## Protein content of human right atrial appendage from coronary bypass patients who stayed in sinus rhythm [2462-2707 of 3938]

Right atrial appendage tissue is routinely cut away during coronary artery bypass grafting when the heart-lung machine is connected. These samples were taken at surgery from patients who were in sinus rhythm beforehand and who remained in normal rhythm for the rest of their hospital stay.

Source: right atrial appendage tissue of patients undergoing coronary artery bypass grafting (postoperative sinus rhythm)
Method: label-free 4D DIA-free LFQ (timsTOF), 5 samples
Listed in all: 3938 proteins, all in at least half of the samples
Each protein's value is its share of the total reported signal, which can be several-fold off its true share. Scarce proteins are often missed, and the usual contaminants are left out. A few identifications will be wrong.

2462. FAM98A (Protein FAM98A) [Q8NCA5] — 29 ppm
2463. MECP2 (Methyl-CpG-binding protein 2) [P51608] — 29 ppm
2464. GSPT1 (Eukaryotic peptide chain release factor GTP-binding subunit ERF3A) [P15170] — 29 ppm
2465. SF3B1 (Splicing factor 3B subunit 1) [O75533] — 29 ppm
2466. IFITM3 (Interferon-induced transmembrane protein 3) [Q01628] — 29 ppm
2467. RRAGA/RRAGB (Ras-related GTP-binding protein A) [Q7L523] — 29 ppm
2468. VAC14 (Protein VAC14 homolog) [Q08AM6] — 29 ppm
2469. SLC9A1 (Sodium/hydrogen exchanger 1) [P19634] — 29 ppm
2470. PDXP (Chronophin) [Q96GD0] — 29 ppm
2471. ENOPH1 (Enolase-phosphatase E1) [Q9UHY7] — 29 ppm
2472. PPP6C (Serine/threonine-protein phosphatase 6 catalytic subunit) [O00743] — 29 ppm
2473. ATOX1 (Copper transport protein ATOX1) [O00244] — 29 ppm
2474. RAB31 (Ras-related protein Rab-31) [Q13636] — 29 ppm
2475. TMEM30A (Cell cycle control protein 50A) [Q9NV96] — 29 ppm
2476. DYNLT1 (Dynein light chain Tctex-type 1) [P63172] — 29 ppm
2477. MTFR1L (Mitochondrial fission regulator 1-like) [Q9H019] — 29 ppm
2478. PRCP (Lysosomal Pro-X carboxypeptidase) [P42785] — 29 ppm
2479. MARCKS (Myristoylated alanine-rich C-kinase substrate) [P29966] — 29 ppm
2480. KIF21A (Kinesin-like protein KIF21A) [Q7Z4S6] — 29 ppm
2481. DNAJB1 (DnaJ homolog subfamily B member 1) [P25685] — 29 ppm
2482. MYOC (Myocilin) [Q99972] — 29 ppm
2483. PARVB (Beta-parvin) [Q9HBI1] — 29 ppm
2484. STX12 (Syntaxin-12) [Q86Y82] — 29 ppm
2485. VPS36 (Vacuolar protein-sorting-associated protein 36) [Q86VN1] — 29 ppm
2486. THEM6 (Protein THEM6) [Q8WUY1] — 29 ppm
2487. RAB8A (Ras-related protein Rab-8A) [P61006] — 29 ppm
2488. PLPP1 (Phospholipid phosphatase 1) [O14494] — 29 ppm
2489. JAM3 (Junctional adhesion molecule C) [Q9BX67] — 29 ppm
2490. ECM1 (Extracellular matrix protein 1) [Q16610] — 29 ppm
2491. SKIC8 (Superkiller complex protein 8) [Q9GZS3] — 29 ppm
2492. NDRG3 (Protein NDRG3) [Q9UGV2] — 29 ppm
2493. RBFOX1/RBFOX2/RBFOX3 (RNA binding protein fox-1 homolog 1) [Q9NWB1] — 29 ppm
2494. NUP93 (Nuclear pore complex protein Nup93) [Q8N1F7] — 29 ppm
2495. SLC25A46 (Mitochondrial outer membrane protein SLC25A46) [Q96AG3] — 29 ppm
2496. ICAM1 (Intercellular adhesion molecule 1) [P05362] — 29 ppm
2497. GART (Trifunctional purine biosynthetic protein adenosine-3) [P22102] — 29 ppm
2498. LARS2 (Leucine--tRNA ligase, mitochondrial) [Q15031] — 29 ppm
2499. ARMCX2 (Armadillo repeat-containing X-linked protein 2) [Q7L311] — 29 ppm
2500. DKC1 (H/ACA ribonucleoprotein complex subunit DKC1) [O60832] — 29 ppm
2501. POFUT1 (GDP-fucose protein O-fucosyltransferase 1) [Q9H488] — 29 ppm
2502. MT1X/MT1M/MT1E/… (Metallothionein-1X) [P80297] — 29 ppm, seen in 3 of 5
2503. STAB1 (Stabilin-1) [Q9NY15] — 29 ppm
2504. ENDOG (Endonuclease G, mitochondrial) [Q14249] — 29 ppm
2505. OPA3 (Optic atrophy 3 protein) [Q9H6K4] — 29 ppm
2506. ACP2 (Lysosomal acid phosphatase) [P11117] — 29 ppm
2507. SF3B5 (Splicing factor 3B subunit 5) [Q9BWJ5] — 29 ppm
2508. EIF3J (Eukaryotic translation initiation factor 3 subunit J) [O75822] — 28 ppm
2509. SSR1 (Translocon-associated protein subunit alpha) [P43307] — 28 ppm, seen in 3 of 5
2510. AGPAT1 (1-acyl-sn-glycerol-3-phosphate acyltransferase alpha) [Q99943] — 28 ppm, seen in 4 of 5
2511. SEC24B (Protein transport protein Sec24B) [O95487] — 28 ppm
2512. DRG1 (Developmentally-regulated GTP-binding protein 1) [Q9Y295] — 28 ppm
2513. EPM2AIP1 (EPM2A-interacting protein 1) [Q7L775] — 28 ppm
2514. NUDT8 (Mitochondrial coenzyme A diphosphatase NUDT8) [Q8WV74] — 28 ppm
2515. OGA (Protein O-GlcNAcase) [O60502] — 28 ppm
2516. COPG2 (Coatomer subunit gamma-2) [Q9UBF2] — 28 ppm
2517. PROS1 (Vitamin K-dependent protein S) [P07225] — 28 ppm
2518. RRAD (GTP-binding protein RAD) [P55042] — 28 ppm
2519. SULT1A4/SULT1A3 (Sulfotransferase 1A4) [P0DMN0] — 28 ppm
2520. RPA2 (Replication protein A 32 kDa subunit) [P15927] — 28 ppm
2521. DCPS (m7GpppX diphosphatase) [Q96C86] — 28 ppm
2522. TIAL1 (Nucleolysin TIAR) [Q01085] — 28 ppm
2523. CLPB (Mitochondrial disaggregase) [Q9H078] — 28 ppm
2524. LCLAT1 (Lysocardiolipin acyltransferase 1) [Q6UWP7] — 28 ppm
2525. GPD1 (Glycerol-3-phosphate dehydrogenase [NAD(+)], cytoplasmic) [P21695] — 28 ppm
2526. BAG6 (Large proline-rich protein BAG6) [P46379] — 28 ppm
2527. C6orf136 (Uncharacterized protein C6orf136) [Q5SQH8] — 28 ppm
2528. XPNPEP3 (Xaa-Pro aminopeptidase 3) [Q9NQH7] — 28 ppm
2529. LRG1 (Leucine-rich alpha-2-glycoprotein) [P02750] — 28 ppm
2530. SF3A3 (Splicing factor 3A subunit 3) [Q12874] — 28 ppm
2531. GGCT (Gamma-glutamylcyclotransferase) [O75223] — 28 ppm
2532. RPS6KA3 (Ribosomal protein S6 kinase alpha-3) [P51812] — 28 ppm
2533. DEK (Protein DEK) [P35659] — 28 ppm
2534. PTPN1 (Tyrosine-protein phosphatase non-receptor type 1) [P18031] — 28 ppm
2535. PTPRS (Receptor-type tyrosine-protein phosphatase S) [Q13332] — 28 ppm
2536. PUF60 (Poly(U)-binding-splicing factor PUF60) [Q9UHX1] — 28 ppm
2537. MTIF3 (Translation initiation factor IF-3, mitochondrial) [Q9H2K0] — 28 ppm
2538. EXOC7 (Exocyst complex component 7) [Q9UPT5] — 28 ppm
2539. TMEM33 (Transmembrane protein 33) [P57088] — 28 ppm
2540. SSRP1 (FACT complex subunit SSRP1) [Q08945] — 28 ppm
2541. CD276 (CD276 antigen) [Q5ZPR3] — 28 ppm
2542. CSK (Tyrosine-protein kinase CSK) [P41240] — 28 ppm
2543. CBR3 (Carbonyl reductase [NADPH] 3) [O75828] — 28 ppm
2544. SEC61A1 (Protein transport protein Sec61 subunit alpha isoform 1) [P61619] — 27 ppm
2545. TTC1 (Tetratricopeptide repeat protein 1) [Q99614] — 27 ppm
2546. GBP1 (Guanylate-binding protein 1) [P32455] — 27 ppm
2547. SKIC2 (Superkiller complex protein 2) [Q15477] — 27 ppm
2548. ADAMTSL5 (ADAMTS-like protein 5) [Q6ZMM2] — 27 ppm
2549. UROD (Uroporphyrinogen decarboxylase) [P06132] — 27 ppm
2550. PNP (Purine nucleoside phosphorylase) [P00491] — 27 ppm
2551. SAFB/SAFB2 (Scaffold attachment factor B1) [Q15424] — 27 ppm
2552. EIF4G3 (Eukaryotic translation initiation factor 4 gamma 3) [O43432] — 27 ppm, seen in 3 of 5
2553. MESD (LRP chaperone MESD) [Q14696] — 27 ppm
2554. RAB32 (Ras-related protein Rab-32) [Q13637] — 27 ppm
2555. CAMK1D (Calcium/calmodulin-dependent protein kinase type 1D) [Q8IU85] — 27 ppm
2556. PALM (Paralemmin-1) [O75781] — 27 ppm
2557. ITSN1 (Intersectin-1) [Q15811] — 27 ppm
2558. MAP2K2 (Dual specificity mitogen-activated protein kinase kinase 2) [P36507] — 27 ppm
2559. EXOC3 (Exocyst complex component 3) [O60645] — 27 ppm
2560. PRKCA/PRKCB (Protein kinase C alpha type) [P17252] — 27 ppm
2561. LYPLA2 (Acyl-protein thioesterase 2) [O95372] — 27 ppm
2562. DPP3 (Dipeptidyl peptidase 3) [Q9NY33] — 27 ppm
2563. ERGIC3 (Endoplasmic reticulum-Golgi intermediate compartment protein 3) [Q9Y282] — 27 ppm
2564. THOP1 (Thimet oligopeptidase) [P52888] — 27 ppm
2565. DHRS11 (Dehydrogenase/reductase SDR family member 11) [Q6UWP2] — 27 ppm
2566. WNT2B (Protein Wnt-2b) [Q93097] — 27 ppm, seen in 4 of 5
2567. PTRHD1 (Putative peptidyl-tRNA hydrolase PTRHD1) [Q6GMV3] — 27 ppm
2568. GMPPB (Mannose-1-phosphate guanylyltransferase catalytic subunit beta) [Q9Y5P6] — 27 ppm
2569. SELENOF (Selenoprotein F) [O60613] — 27 ppm, seen in 3 of 5
2570. COMMD2 (COMM domain-containing protein 2) [Q86X83] — 27 ppm
2571. RHOB (Rho-related GTP-binding protein RhoB) [P62745] — 27 ppm, seen in 4 of 5
2572. GALT (Galactose-1-phosphate uridylyltransferase) [P07902] — 27 ppm
2573. EARS2 (Nondiscriminating glutamyl-tRNA synthetase EARS2, mitochondrial) [Q5JPH6] — 27 ppm
2574. AIG1 (Androgen-induced gene 1 protein) [Q9NVV5] — 27 ppm
2575. TMEM245 (Transmembrane protein 245) [Q9H330] — 27 ppm
2576. NFKB1 (Nuclear factor NF-kappa-B p105 subunit) [P19838] — 27 ppm
2577. CLINT1 (Clathrin interactor 1) [Q14677] — 27 ppm
2578. SART3 (Spliceosome associated factor 3, U4/U6 recycling protein) [Q15020] — 27 ppm
2579. MRPL23 (Large ribosomal subunit protein uL23m) [Q16540] — 27 ppm
2580. PITPNA (Phosphatidylinositol transfer protein alpha isoform) [Q00169] — 27 ppm
2581. STK38L (Serine/threonine-protein kinase 38-like) [Q9Y2H1] — 27 ppm
2582. ELMOD2 (ELMO domain-containing protein 2) [Q8IZ81] — 27 ppm
2583. C12orf57 (Protein C10) [Q99622] — 27 ppm
2584. GLYR1 (Cytokine-like nuclear factor N-PAC) [Q49A26] — 27 ppm
2585. RAD23A (UV excision repair protein RAD23 homolog A) [P54725] — 27 ppm
2586. MAT2B (Methionine adenosyltransferase 2 subunit beta) [Q9NZL9] — 27 ppm
2587. LRRFIP2 (Leucine-rich repeat flightless-interacting protein 2) [Q9Y608] — 27 ppm
2588. CSTF2/CSTF2T (Cleavage stimulation factor subunit 2) [P33240] — 27 ppm
2589. OSTF1 (Osteoclast-stimulating factor 1) [Q92882] — 27 ppm
2590. IGFBP2 (Insulin-like growth factor-binding protein 2) [P18065] — 27 ppm
2591. ARMC10 (Armadillo repeat-containing protein 10) [Q8N2F6] — 27 ppm
2592. ALDH16A1 (Aldehyde dehydrogenase family 16 member A1) [Q8IZ83] — 27 ppm
2593. NFIX (Nuclear factor 1 X-type) [Q14938] — 27 ppm
2594. EXOC5 (Exocyst complex component 5) [O00471] — 26 ppm
2595. HIKESHI (Protein Hikeshi) [Q53FT3] — 26 ppm
2596. TK2 (Thymidine kinase 2, mitochondrial) [O00142] — 26 ppm
2597. VPS18 (Vacuolar protein sorting-associated protein 18 homolog) [Q9P253] — 26 ppm
2598. MAN2C1 (Alpha-mannosidase 2C1) [Q9NTJ4] — 26 ppm
2599. FKBP5 (Peptidyl-prolyl cis-trans isomerase FKBP5) [Q13451] — 26 ppm
2600. SETD7 (Histone-lysine N-methyltransferase SETD7) [Q8WTS6] — 26 ppm
2601. SLC4A3 (Anion exchange protein 3) [P48751] — 26 ppm
2602. MAIP1 (m-AAA protease-interacting protein 1, mitochondrial) [Q8WWC4] — 26 ppm
2603. PSMB8 (Proteasome subunit beta type-8) [P28062] — 26 ppm
2604. CADM1 (Cell adhesion molecule 1) [Q9BY67] — 26 ppm, seen in 3 of 5
2605. CARS1 (Cysteine--tRNA ligase, cytoplasmic) [P49589] — 26 ppm
2606. CCDC22 (Coiled-coil domain-containing protein 22) [O60826] — 26 ppm
2607. AGPAT3 (1-acyl-sn-glycerol-3-phosphate acyltransferase gamma) [Q9NRZ7] — 26 ppm, seen in 4 of 5
2608. EIF4G2 (Eukaryotic translation initiation factor 4 gamma 2) [P78344] — 26 ppm
2609. LGMN (Legumain) [Q99538] — 26 ppm
2610. RTCA (RNA 3'-terminal phosphate cyclase) [O00442] — 26 ppm
2611. OS9 (Protein OS-9) [Q13438] — 26 ppm, seen in 4 of 5
2612. MICOS10 (MICOS complex subunit MIC10) [Q5TGZ0] — 26 ppm
2613. SLC16A7 (Monocarboxylate transporter 2) [O60669] — 26 ppm, seen in 4 of 5
2614. PHKA2 (Phosphorylase b kinase regulatory subunit alpha, liver isoform) [P46019] — 26 ppm
2615. TBL2 (Transducin beta-like protein 2) [Q9Y4P3] — 26 ppm
2616. CLCC1 (Chloride channel CLIC-like protein 1) [Q96S66] — 26 ppm
2617. COQ10A (Coenzyme Q-binding protein COQ10 homolog A, mitochondrial) [Q96MF6] — 26 ppm
2618. FKBP10 (Peptidyl-prolyl cis-trans isomerase FKBP10) [Q96AY3] — 26 ppm, seen in 4 of 5
2619. MRRF (Ribosome-recycling factor, mitochondrial) [Q96E11] — 26 ppm
2620. HLA-E (HLA class I histocompatibility antigen, alpha chain E) [P13747] — 26 ppm
2621. UPF1 (Regulator of nonsense transcripts 1) [Q92900] — 26 ppm
2622. XPO7 (Exportin-7) [Q9UIA9] — 26 ppm
2623. PHYHD1 (Phytanoyl-CoA dioxygenase domain-containing protein 1) [Q5SRE7] — 26 ppm
2624. CYP51A1 (Lanosterol 14-alpha demethylase) [Q16850] — 26 ppm
2625. GCLC (Glutamate--cysteine ligase catalytic subunit) [P48506] — 26 ppm
2626. EIF5B (Eukaryotic translation initiation factor 5B) [O60841] — 26 ppm
2627. MRPS2 (Small ribosomal subunit protein uS2m) [Q9Y399] — 26 ppm
2628. GK/GK3 (Glycerol kinase) [P32189] — 26 ppm
2629. AP1B1 (AP-1 complex subunit beta-1) [Q10567] — 26 ppm
2630. IGFALS (Insulin-like growth factor-binding protein complex acid labile subunit) [P35858] — 26 ppm
2631. TSNAX (Translin-associated protein X) [Q99598] — 26 ppm
2632. SPARCL1 (SPARC-like protein 1) [Q14515] — 26 ppm
2633. SBSPON (Somatomedin-B and thrombospondin type-1 domain-containing protein) [Q8IVN8] — 26 ppm
2634. STYXL2 (Serine/threonine/tyrosine-interacting-like protein 2) [Q5VZP5] — 26 ppm
2635. AP3B1 (AP-3 complex subunit beta-1) [O00203] — 26 ppm
2636. ERG28 (Ergosterol biosynthetic protein 28 homolog) [Q9UKR5] — 26 ppm, seen in 4 of 5
2637. CHRM2 (Muscarinic acetylcholine receptor M2) [P08172] — 26 ppm
2638. SWAP70 (Switch-associated protein 70) [Q9UH65] — 26 ppm
2639. SPATS2L (SPATS2-like protein) [Q9NUQ6] — 25 ppm
2640. USP7 (Ubiquitin carboxyl-terminal hydrolase 7) [Q93009] — 25 ppm
2641. EIF2B5 (Translation initiation factor eIF2B subunit epsilon) [Q13144] — 25 ppm
2642. LACTB2 (Endoribonuclease LACTB2) [Q53H82] — 25 ppm
2643. SPRYD7 (SPRY domain-containing protein 7) [Q5W111] — 25 ppm
2644. SLC29A1 (Equilibrative nucleoside transporter 1) [Q99808] — 25 ppm
2645. NUDT19 (Acyl-coenzyme A diphosphatase NUDT19) [A8MXV4] — 25 ppm
2646. LANCL2 (LanC-like protein 2) [Q9NS86] — 25 ppm
2647. SMAD2/SMAD3/SMAD9 (Mothers against decapentaplegic homolog 2) [Q15796] — 25 ppm
2648. NARS2 (Asparaginyl-tRNA synthetase) [Q96I59] — 25 ppm
2649. RPL35A (Large ribosomal subunit protein eL33) [P18077] — 25 ppm, seen in 4 of 5
2650. CSNK2A2 (Casein kinase II subunit alpha') [P19784] — 25 ppm
2651. AP1G1 (AP-1 complex subunit gamma-1) [O43747] — 25 ppm
2652. DGAT1 (Diacylglycerol O-acyltransferase 1) [O75907] — 25 ppm, seen in 4 of 5
2653. ABCF1 (ATP-binding cassette sub-family F member 1) [Q8NE71] — 25 ppm
2654. ARMC1 (Armadillo repeat-containing protein 1) [Q9NVT9] — 25 ppm
2655. SCO1 (Protein SCO1 homolog, mitochondrial) [O75880] — 25 ppm
2656. CRK (Adapter molecule crk) [P46108] — 25 ppm
2657. ATE1 (Arginyl-tRNA--protein transferase 1) [O95260] — 25 ppm, seen in 4 of 5
2658. FUCA2 (Plasma alpha-L-fucosidase) [Q9BTY2] — 25 ppm, seen in 4 of 5
2659. RDH11 (Retinol dehydrogenase 11) [Q8TC12] — 25 ppm
2660. MRPS15 (Small ribosomal subunit protein uS15m) [P82914] — 25 ppm, seen in 4 of 5
2661. TKFC (Triokinase/FMN cyclase) [Q3LXA3] — 25 ppm
2662. TANGO2 (Transport and Golgi organization protein 2 homolog) [Q6ICL3] — 25 ppm
2663. TNS3 (Tensin-3) [Q68CZ2] — 25 ppm
2664. THBS4 (Thrombospondin-4) [P35443] — 25 ppm
2665. VPS39 (Vam6/Vps39-like protein) [Q96JC1] — 25 ppm
2666. HSPH1 (Heat shock protein 105 kDa) [Q92598] — 25 ppm
2667. RAB9A (Ras-related protein Rab-9A) [P51151] — 25 ppm
2668. ALCAM (CD166 antigen) [Q13740] — 25 ppm
2669. IGF2R (Cation-independent mannose-6-phosphate receptor) [P11717] — 25 ppm
2670. NDUFAF6 (NADH dehydrogenase (ubiquinone) complex I, assembly factor 6) [Q330K2] — 25 ppm
2671. TTLL12 (Tubulin--tyrosine ligase-like protein 12) [Q14166] — 25 ppm
2672. MTRF1L (Peptide chain release factor 1-like, mitochondrial) [Q9UGC7] — 25 ppm
2673. GATD1 (Glutamine amidotransferase-like class 1 domain-containing protein 1) [Q8NB37] — 25 ppm
2674. MST1 (Hepatocyte growth factor-like protein) [P26927] — 25 ppm
2675. CPNE5/CPNE9 (Copine-5) [Q9HCH3] — 25 ppm
2676. CAMK2G (Calcium/calmodulin-dependent protein kinase type II subunit gamma) [Q13555] — 25 ppm
2677. TAMM41 (Phosphatidate cytidylyltransferase, mitochondrial) [Q96BW9] — 25 ppm
2678. HOMER1 (Homer protein homolog 1) [Q86YM7] — 25 ppm
2679. CYP2J2 (Cytochrome P450 2J2) [P51589] — 25 ppm
2680. BROX (BRO1 domain-containing protein BROX) [Q5VW32] — 25 ppm
2681. MPZ (Myelin protein P0) [P25189] — 25 ppm, seen in 4 of 5
2682. WDR37 (WD repeat-containing protein 37) [Q9Y2I8] — 25 ppm
2683. GSK3B (Glycogen synthase kinase-3 beta) [P49841] — 25 ppm
2684. PPP1R13L (RelA-associated inhibitor) [Q8WUF5] — 25 ppm
2685. DMTN (Dematin) [Q08495] — 25 ppm
2686. WDFY1 (WD repeat and FYVE domain-containing protein 1) [Q8IWB7] — 24 ppm
2687. BCLAF1 (Bcl-2-associated transcription factor 1) [Q9NYF8] — 24 ppm
2688. MPO (Myeloperoxidase) [P05164] — 24 ppm
2689. HABP2 (Factor VII-activating protease) [Q14520] — 24 ppm
2690. TAP1 (Antigen peptide transporter 1) [Q03518] — 24 ppm
2691. MPDU1 (Mannose-P-dolichol utilization defect 1 protein) [O75352] — 24 ppm
2692. PAMR1 (Inactive serine protease PAMR1) [Q6UXH9] — 24 ppm
2693. CA3 (Carbonic anhydrase 3) [P07451] — 24 ppm
2694. MRPL46 (Large ribosomal subunit protein mL46) [Q9H2W6] — 24 ppm
2695. SF3B6 (Splicing factor 3B subunit 6) [Q9Y3B4] — 24 ppm
2696. HECTD1 (E3 ubiquitin-protein ligase HECTD1) [Q9ULT8] — 24 ppm
2697. POLDIP2 (Polymerase delta-interacting protein 2) [Q9Y2S7] — 24 ppm
2698. INSR (Insulin receptor) [P06213] — 24 ppm, seen in 4 of 5
2699. NAPRT (Nicotinate phosphoribosyltransferase) [Q6XQN6] — 24 ppm
2700. UBLCP1 (Ubiquitin-like domain-containing CTD phosphatase 1) [Q8WVY7] — 24 ppm
2701. PSMF1 (Proteasome inhibitor PI31 subunit) [Q92530] — 24 ppm
2702. CPB2 (Carboxypeptidase B2) [Q96IY4] — 24 ppm
2703. PHKA1 (Phosphorylase b kinase regulatory subunit alpha, skeletal muscle isoform) [P46020] — 24 ppm
2704. RAB3GAP1 (Rab3 GTPase-activating protein catalytic subunit) [Q15042] — 24 ppm
2705. BRI3BP (BRI3-binding protein) [Q8WY22] — 24 ppm, seen in 4 of 5
2706. SEH1L (Nucleoporin SEH1) [Q96EE3] — 24 ppm
2707. CD93 (Complement component C1q receptor) [Q9NPY3] — 24 ppm